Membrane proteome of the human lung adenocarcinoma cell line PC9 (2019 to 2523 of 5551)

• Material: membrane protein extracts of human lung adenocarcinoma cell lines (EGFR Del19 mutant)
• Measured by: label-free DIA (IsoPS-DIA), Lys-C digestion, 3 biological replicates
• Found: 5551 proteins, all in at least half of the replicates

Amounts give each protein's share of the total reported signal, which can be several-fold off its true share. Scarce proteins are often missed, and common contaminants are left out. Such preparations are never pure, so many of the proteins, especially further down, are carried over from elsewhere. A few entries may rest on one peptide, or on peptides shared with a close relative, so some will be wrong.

rank	symbol	accession	share (ppm)
2019	MARCKSL1	P49006	46
2020	RPL36A	P83881	46
2021	CRB3	Q9BUF7	46
2022	MFF	Q9GZY8	46
2023	B3GNT5	Q9BYG0	46
2024	VPS18	Q9P253	46
2025	PALS1	Q8N3R9	46
2026	RAB3GAP1	Q15042	45
2027	GPR108	Q9NPR9	45
2028	NME1	P15531	45
2029	CHLSN	Q9BRJ6	45
2030	ATP6V1A	P38606	45
2031	ARL6IP1	Q15041	45
2032	KCT2	Q8NC54	45
2033	POMT1	Q9Y6A1	45
2034	BMPR2	Q13873	45
2035	TSC22D2	O75157	45
2036	CPNE2	Q96FN4	45
2037	S100A2	P29034	45
2038	CCNB2	O95067	45
2039	ILK	Q13418	45
2040	ANKIB1	Q9P2G1	45
2041	NPLOC4	Q8TAT6	45
2042	PRKCI	P41743	45
2043	CTDSPL	O15194	45
2044	PLPP2	O43688	45
2045	PIEZO1	Q92508	45
2046	TMEM50B	P56557	45
2047	YWHAQ	P27348	45
2048	PSME1	Q06323	45
2049	GPR89A/GPR89B	B7ZAQ6	45
2050	TEX2	Q8IWB9	45
2051	MMP14	P50281	45
2052	RMC1	Q96DM3	45
2053	LAMB3	Q13751	45
2054	RAB42	Q8N4Z0	45
2055	TARS2	Q9BW92	45
2056	MIPEP	Q99797	45
2057	PSMA5	P28066	45
2058	WASHC1/WASH4P/WASH3P/…	A8K0Z3	44
2059	BLZF1	Q9H2G9	44
2060	EMB	Q6PCB8	44
2061	CNNM1	Q9NRU3	44
2062	STMN3	Q9NZ72	44
2063	P4HA1	P13674	44
2064	POMGNT2	Q8NAT1	44
2065	RUFY1	Q96T51	44
2066	SLC6A17	Q9H1V8	44
2067	DDX19A	Q9NUU7	44
2068	H2AZ2	Q71UI9	44
2069	ZFYVE1	Q9HBF4	44
2070	SNX27	Q96L92	44
2071	CCDC167	Q9P0B6	44
2072	POMT2	Q9UKY4	44
2073	HNRNPUL2	Q1KMD3	44
2074	MPRIP	Q6WCQ1	44
2075	DDX23	Q9BUQ8	44
2076	NEDD4	P46934	43
2077	SLC8A1	P32418	43
2078	P3H1	Q32P28	43
2079	UBAC1	Q9BSL1	43
2080	ITPR2	Q14571	43
2081	CCNY	Q8ND76	43
2082	ITPRID2	P28290	43
2083	STING1	Q86WV6	43
2084	UACA	Q9BZF9	43
2085	TMEM135	Q86UB9	43
2086	TTC13	Q8NBP0	43
2087	TPST1	O60507	43
2088	VARS1	P26640	43
2089	ABCB8	Q9NUT2	43
2090	CAPN5	O15484	43
2091	TIMM29	Q9BSF4	43
2092	SON	P18583	43
2093	RPS10	P46783	43
2094	ARAF	P10398	43
2095	TAGLN2	P37802	43
2096	HDAC1	Q13547	43
2097	TMEM39A	Q9NV64	43
2098	TMC5	Q6UXY8	43
2099	UQCC6	Q69YU5	43
2100	LAMA3	Q16787	43
2101	NETO2	Q8NC67	42
2102	CAVIN3	Q969G5	42
2103	RRP12	Q5JTH9	42
2104	ARFIP1	P53367	42
2105	UQCC1	Q9NVA1	42
2106	SLC36A1	Q7Z2H8	42
2107	COPB2	P35606	42
2108	FNBP1L	Q5T0N5	42
2109	SEC24C	P53992	42
2110	AGRN	O00468	42
2111	PIGN	O95427	42
2112	ARHGDIA	P52565	42
2113	HLA-B	P01889	42
2114	PPFIA1	Q13136	42
2115	CTPS1	P17812	42
2116	SRP68	Q9UHB9	42
2117	HRH1	P35367	42
2118	COX5A	P20674	42
2119	PRPS2	P11908	42
2120	USP7	Q93009	42
2121	FAM120A	Q9NZB2	42
2122	MRPL46	Q9H2W6	42
2123	TIMM9	Q9Y5J7	42
2124	PAK2	Q13177	42
2125	MCM4	P33991	42
2126	USP10	Q14694	42
2127	EEF1A2	Q05639	42
2128	ADD3	Q9UEY8	42
2129	CMAS	Q8NFW8	41
2130	SEPTIN5	Q99719	41
2131	GLYR1	Q49A26	41
2132	MRM3	Q9HC36	41
2133	RDH10	Q8IZV5	41
2134	DCTN1	Q14203	41
2135	MUC1	P15941	41
2136	RFC3	P40938	41
2137	PATJ	Q8NI35	41
2138	WWP1	Q9H0M0	41
2139	FKBP9	O95302	41
2140	PSMC6	P62333	41
2141	MCM6	Q14566	41
2142	AP3B1	O00203	41
2143	PRKAR2A	P13861	41
2144	TTC17	Q96AE7	41
2145	SIN3A	Q96ST3	41
2146	NIPA2	Q8N8Q9	41
2147	FAM171A1	Q5VUB5	41
2148	AKR1C2	P52895	41
2149	CIT	O14578	41
2150	SUGP2	Q8IX01	41
2151	TNFRSF10D	Q9UBN6	41
2152	C6orf89	Q6UWU4	40
2153	PYCR1	P32322	40
2154	TCIRG1	Q13488	40
2155	PSMD14	O00487	40
2156	MRPS16	Q9Y3D3	40
2157	C2CD2	Q9Y426	40
2158	PSMD11	O00231	40
2159	AP1M1	Q9BXS5	40
2160	MRPL33	O75394	40
2161	SDHC	Q99643	40
2162	SLC31A1	O15431	40
2163	PLXNB1	O43157	40
2164	POP1	Q99575	40
2165	GART	P22102	40
2166	YWHAG	P61981	40
2167	PRSS21	Q9Y6M0	40
2168	SUB1	P53999	40
2169	COX11	Q9Y6N1	40
2170	TCOF1	Q13428	40
2171	EIF3I	Q13347	40
2172	EIF3C	Q99613	40
2173	MRPL13	Q9BYD1	40
2174	TRIQK	Q629K1	40
2175	LAPTM4B	Q86VI4	40
2176	ZNRF3	Q9ULT6	40
2177	TAMM41	Q96BW9	40
2178	CRTAP	O75718	40
2179	HSPA13	P48723	40
2180	VPS41	P49754	40
2181	DNM2	P50570	40
2182	HSPA4	P34932	40
2183	SLC38A9	Q8NBW4	40
2184	RBBP7	Q16576	40
2185	SUCO	Q9UBS9	39
2186	PRPF38A	Q8NAV1	39
2187	MMAB	Q96EY8	39
2188	STK26	Q9P289	39
2189	COQ8B	Q96D53	39
2190	STRAP	Q9Y3F4	39
2191	GGT1	P19440	39
2192	FZD6	O60353	39
2193	ERICH5	Q6P6B1	39
2194	CLPB	Q9H078	39
2195	MGAT4B	Q9UQ53	39
2196	GTPBP2	Q9BX10	39
2197	TXNDC12	O95881	39
2198	PTPMT1	Q8WUK0	39
2199	H1-10	Q92522	39
2200	BTN2A1	Q7KYR7	39
2201	ANKH	Q9HCJ1	39
2202	NOP2	P46087	39
2203	PRRG1	O14668	39
2204	TRIM13	O60858	39
2205	FAU	P62861	39
2206	GATD3	P0DPI2	39
2207	GNPAT	O15228	39
2208	WARS2	Q9UGM6	39
2209	ALDH6A1	Q02252	39
2210	HS6ST2	Q96MM7	39
2211	SLC12A4	Q9UP95	39
2212	POLR1A	O95602	39
2213	GPRC5C	Q9NQ84	39
2214	TMEM179B	Q7Z7N9	39
2215	KRI1	Q8N9T8	39
2216	SEC13	P55735	39
2217	EPPK1	P58107	39
2218	PCNT	O95613	39
2219	VSNL1	P62760	39
2220	TMEM219	Q86XT9	39
2221	SLC35A5	Q9BS91	39
2222	MAP2K1	Q02750	38
2223	OXCT1	P55809	38
2224	DIPK2A	Q8NDZ4	38
2225	CLPP	Q16740	38
2226	NDFIP1	Q9BT67	38
2227	POLR2L	P62875	38
2228	GPRIN1	Q7Z2K8	38
2229	MECR	Q9BV79	38
2230	SPAG1	Q07617	38
2231	BMPR1A	P36894	38
2232	SPPL3	Q8TCT6	38
2233	GARS1	P41250	38
2234	FLVCR2	Q9UPI3	38
2235	ADCK1	Q86TW2	38
2236	MTHFD2	P13995	38
2237	TPX2	Q9ULW0	38
2238	MBTPS1	Q14703	38
2239	ABCD4	O14678	38
2240	PPT1	P50897	38
2241	SDF2L1	Q9HCN8	38
2242	PRR11	Q96HE9	38
2243	TRPM4	Q8TD43	38
2244	MARVELD2	Q8N4S9	38
2245	ARHGAP8	P85298	38
2246	ASAH1	Q13510	38
2247	DRC7	Q8IY82	38
2248	TMTC2	Q8N394	38
2249	SLC25A16	P16260	38
2250	SGMS2	Q8NHU3	38
2251	GSN	P06396	38
2252	GPT2	Q8TD30	38
2253	TUBB6	Q9BUF5	38
2254	TIPRL	O75663	37
2255	HERPUD2	Q9BSE4	37
2256	ARHGEF17	Q96PE2	37
2257	ENC1	O14682	37
2258	YBX1	P67809	37
2259	TGFBI	Q15582	37
2260	GABARAPL1	Q9H0R8	37
2261	ARPC5L	Q9BPX5	37
2262	GSTZ1	O43708	37
2263	MIGA1	Q8NAN2	37
2264	ABHD17B	Q5VST6	37
2265	TMCC3	Q9ULS5	37
2266	NAALADL2	Q58DX5	37
2267	CCDC93	Q567U6	37
2268	RNPEP	Q9H4A4	37
2269	SEPTIN11	Q9NVA2	37
2270	SGMS1	Q86VZ5	37
2271	CADM4	Q8NFZ8	37
2272	SKP1	P63208	37
2273	TOR1A	O14656	37
2274	SLC9A6	Q92581	37
2275	NONO	Q15233	37
2276	DDRGK1	Q96HY6	37
2277	RFC2	P35250	37
2278	CFH	P08603	37
2279	CYP39A1	Q9NYL5	37
2280	TMEM14DP/TMEM14B	A8MWL7	37
2281	MOB1B/MOB1A	Q7L9L4	37
2282	PCNA	P12004	37
2283	POGLUT3	Q7Z4H8	37
2284	NUP160	Q12769	37
2285	DNAJC14	Q6Y2X3	37
2286	NOL7	Q9UMY1	37
2287	PLEKHA5	Q9HAU0	37
2288	SH3TC2	Q8TF17	37
2289	CASD1	Q96PB1	37
2290	PDXDC1	Q6P996	37
2291	COPS6	Q7L5N1	37
2292	ATP9B	O43861	37
2293	ACVR2A	P27037	37
2294	EXD2	Q9NVH0	37
2295	ARCN1	P48444	37
2296	DCBLD2	Q96PD2	37
2297	SYMPK	Q92797	37
2298	GOLGA5	Q8TBA6	37
2299	CD276	Q5ZPR3	37
2300	RHBDD2	Q6NTF9	37
2301	VEZT	Q9HBM0	37
2302	LAMC1	P11047	37
2303	RACGAP1	Q9H0H5	36
2304	ARHGEF2	Q92974	36
2305	DNAJB14	Q8TBM8	36
2306	TCERG1	O14776	36
2307	POMGNT1	Q8WZA1	36
2308	PRKCB	P05771	36
2309	RPP30	P78346	36
2310	RHOD	O00212	36
2311	SEC11C	Q9BY50	36
2312	DDX10	Q13206	36
2313	TINAGL1	Q9GZM7	36
2314	CEBPZ	Q03701	36
2315	FBXO16	Q8IX29	36
2316	TRIM25	Q14258	36
2317	SKIC8	Q9GZS3	36
2318	CCAR1	Q8IX12	36
2319	RPTOR	Q8N122	36
2320	PDPR	Q8NCN5	36
2321	SEC61B	P60468	36
2322	DUSP22	Q9NRW4	36
2323	LUC7L2	Q9Y383	36
2324	SLC35D2	Q76EJ3	36
2325	NIT2	Q9NQR4	36
2326	SMC3	Q9UQE7	36
2327	SSRP1	Q08945	36
2328	EPHA4	P54764	36
2329	POLD1	P28340	36
2330	PRDX2	P32119	36
2331	PEX6	Q13608	36
2332	RDH13	Q8NBN7	36
2333	SORD	Q00796	36
2334	PLOD2	O00469	36
2335	COX18	Q8N8Q8	36
2336	ADIPOR2	Q86V24	36
2337	ARPC1B	O15143	36
2338	LRRFIP1	Q32MZ4	36
2339	POLRMT	O00411	36
2340	GIPC1	O14908	35
2341	GLB1L2	Q8IW92	35
2342	NDUFA5	Q16718	35
2343	PCDH1	Q08174	35
2344	SLC44A4	Q53GD3	35
2345	STK25	O00506	35
2346	SLC39A6	Q13433	35
2347	BAG5	Q9UL15	35
2348	TOMM40L	Q969M1	35
2349	HMGB1	P09429	35
2350	EVPL	Q92817	35
2351	MCM7	P33993	35
2352	MTNAP1	Q9BSJ5	35
2353	NUDT21	O43809	35
2354	MYH14	Q7Z406	35
2355	HARS2	P49590	35
2356	NUP153	P49790	35
2357	TMEM9	Q9P0T7	35
2358	BID	P55957	35
2359	PLCB3	Q01970	35
2360	PITPNB	P48739	35
2361	TSHR	P16473	35
2362	OGFOD3	Q6PK18	35
2363	ZNF195	O14628	35
2364	VPS29	Q9UBQ0	35
2365	TRIP11	Q15643	35
2366	UQCR11	O14957	35
2367	SPRY4	Q9C004	35
2368	NCS1	P62166	35
2369	CMIP	Q8IY22	35
2370	LPIN2	Q92539	35
2371	DLG3	Q92796	35
2372	BACE2	Q9Y5Z0	35
2373	GNL3L	Q9NVN8	35
2374	GNG10	P50151	35
2375	MCTP2	Q6DN12	35
2376	LRRC1	Q9BTT6	35
2377	PARP4	Q9UKK3	35
2378	SIRPA	P78324	35
2379	KIF14	Q15058	35
2380	NAA50	Q9GZZ1	35
2381	SRRM2	Q9UQ35	35
2382	AKR1C3	P42330	35
2383	PAFAH1B2	P68402	35
2384	MRPS18A	Q9NVS2	35
2385	CNPY3	Q9BT09	35
2386	HNRNPH1	P31943	35
2387	XRN2	Q9H0D6	35
2388	COL18A1	P39060	35
2389	GPX1	P07203	35
2390	CYBRD1	Q53TN4	35
2391	SLTM	Q9NWH9	35
2392	PRRC2C	Q9Y520	35
2393	RFC1	P35251	35
2394	PPP1R12A	O14974	34
2395	NAA15	Q9BXJ9	34
2396	CNOT9	Q92600	34
2397	VMA22	Q96NT0	34
2398	EDIL3	O43854	34
2399	MRPS31	Q92665	34
2400	SNRPE	P62304	34
2401	SFXN3	Q9BWM7	34
2402	PLS1	Q14651	34
2403	L2HGDH	Q9H9P8	34
2404	DDX28	Q9NUL7	34
2405	PTGS2	P35354	34
2406	MYL12B/MYL12A/MYL9	O14950	34
2407	TBC1D20	Q96BZ9	34
2408	NLRP9	Q7RTR0	34
2409	ATP6V0A4	Q9HBG4	34
2410	NASP	P49321	34
2411	EIF2S3	P41091	34
2412	SPRYD7	Q5W111	34
2413	MARVELD3	Q96A59	34
2414	AMIGO2	Q86SJ2	34
2415	TWF2	Q6IBS0	34
2416	PLXNC1	O60486	34
2417	TRIM8	Q9BZR9	34
2418	LONP2	Q86WA8	34
2419	SNX17	Q15036	34
2420	PTP4A3	O75365	34
2421	PHTF2	Q8N3S3	34
2422	PSMC4	P43686	34
2423	MRRF	Q96E11	34
2424	MRTO4	Q9UKD2	34
2425	CCNB1	P14635	34
2426	CLCN3	P51790	34
2427	UBE2G2	P60604	34
2428	MYDGF	Q969H8	34
2429	VTI1A	Q96AJ9	34
2430	NOC4L	Q9BVI4	34
2431	SLC2A3	P11169	34
2432	CHST12	Q9NRB3	34
2433	SMARCD2	Q92925	34
2434	RPS6KA1	Q15418	34
2435	EXOC6	Q8TAG9	33
2436	AK2	P54819	33
2437	SRC	P12931	33
2438	SYVN1	Q86TM6	33
2439	EXOSC10	Q01780	33
2440	ACP2	P11117	33
2441	TMEM138	Q9NPI0	33
2442	DBT	P11182	33
2443	UBA2	Q9UBT2	33
2444	AP3M1	Q9Y2T2	33
2445	NDUFAB1	O14561	33
2446	LCK	P06239	33
2447	DYNC1I2	Q13409	33
2448	PIGB	Q92521	33
2449	MAPK8	P45983	33
2450	PTGES3	Q15185	33
2451	OGFRL1	Q5TC84	33
2452	H1-0	P07305	33
2453	PET100	P0DJ07	33
2454	ZDHHC6	Q9H6R6	33
2455	POLR1E	Q9GZS1	33
2456	ABCE1	P61221	33
2457	PEDS1	A5PLL7	33
2458	C3	P01024	33
2459	LY6E	Q16553	33
2460	FSTL1	Q12841	33
2461	APOL2	Q9BQE5	33
2462	PNPLA6	Q8IY17	33
2463	TSPAN3	O60637	33
2464	TMEM208	Q9BTX3	33
2465	KLHL8	Q9P2G9	33
2466	IPO8	O15397	33
2467	SMS	P52788	33
2468	SNAP29	O95721	33
2469	EFCAB14	O75071	33
2470	MFSD8	Q8NHS3	33
2471	MFSD11	O43934	33
2472	TMEM9B	Q9NQ34	32
2473	PDS5B	Q9NTI5	32
2474	ATP6V1C1	P21283	32
2475	NUDC	Q9Y266	32
2476	GLOD4	Q9HC38	32
2477	GSTM3	P21266	32
2478	CYB561A3	Q8NBI2	32
2479	PSMA1	P25786	32
2480	NHERF1	O14745	32
2481	SLC25A25	Q6KCM7	32
2482	GOLGA7	Q7Z5G4	32
2483	MANF	P55145	32
2484	MPST	P25325	32
2485	CORO1B	Q9BR76	32
2486	CHCHD1	Q96BP2	32
2487	QKI	Q96PU8	32
2488	MTIF3	Q9H2K0	32
2489	TMED1	Q13445	32
2490	PTPRE	P23469	32
2491	LRBA	P50851	32
2492	LIPH	Q8WWY8	32
2493	GPR180	Q86V85	32
2494	MAP2K3	P46734	32
2495	TBC1D15	Q8TC07	32
2496	MICU2	Q8IYU8	32
2497	PRP4K	Q13523	32
2498	RXYLT1	Q9Y2B1	32
2499	SDHD	O14521	32
2500	CSNK2A1	P68400	32
2501	NACA	E9PAV3	32
2502	SVIL	O95425	32
2503	GATB	O75879	32
2504	TXLNA	P40222	32
2505	MED14	O60244	32
2506	RAD50	Q92878	32
2507	FRMD6	Q96NE9	32
2508	EIF2S1	P05198	32
2509	FASTKD5	Q7L8L6	32
2510	CORO2A	Q92828	32
2511	TRAPPC5	Q8IUR0	32
2512	NIFK	Q9BYG3	32
2513	PPA1	Q15181	32
2514	IL4R	P24394	32
2515	S100A6	P06703	31
2516	TES	Q9UGI8	31
2517	MRPS11	P82912	31
2518	HELLS	Q9NRZ9	31
2519	EXOC6B	Q9Y2D4	31
2520	MAP4	P27816	31
2521	RIPOR1	Q6ZS17	31
2522	MDH1	P40925	31
2523	RANBP6	O60518	31